**Cytochrome c oxidase subunit 2 (PP_0103), Pseudomonas putida [Q88RM6]**

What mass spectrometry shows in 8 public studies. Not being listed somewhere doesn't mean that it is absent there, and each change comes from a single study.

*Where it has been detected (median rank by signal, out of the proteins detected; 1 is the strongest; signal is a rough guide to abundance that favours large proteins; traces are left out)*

cultured cells [rank 1300 of 2100 (8 studies, middle half 1200 to 1400)]

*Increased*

fleQ deletion vs parent strain [engineered Pseudomonas putida KT2440 strain 2162 cells]: 6.2x (n=4)
acetate vs glucose as carbon source [Pseudomonas putida KT2440 wild-type strain cultures]: 5x (n=3)
0.5 g/L isoprenol vs glucose [Pseudomonas putida KT2440 wild-type cells carrying plasmid pTE518]: 2.6x (n=2)
1 g/L isoprenol vs glucose [Pseudomonas putida KT2440 wild-type cells carrying plasmid pTE518]: 4.1x (n=2)
2 g/L isoprenol vs glucose [Pseudomonas putida KT2440 wild-type cells carrying plasmid pTE518]: 2.9x (n=2)

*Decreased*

L-malate added to D-alanine vs D-alanine alone [engineered Pseudomonas putida KT2440 strain grown in M9 minimal medium]: quantified only in alanine (n=3)